== TG 18:2_18:2_19:1 ==

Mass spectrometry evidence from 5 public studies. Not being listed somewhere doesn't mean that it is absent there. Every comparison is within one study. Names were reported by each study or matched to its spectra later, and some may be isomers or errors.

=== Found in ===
heart (Mus musculus); 2 studies
blood plasma (Mus musculus); 1 study

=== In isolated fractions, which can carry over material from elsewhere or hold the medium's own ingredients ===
skeletal muscle, mitochondria (Mus musculus); 1 study
blood plasma, lipoprotein fractions (Mus musculus); 1 study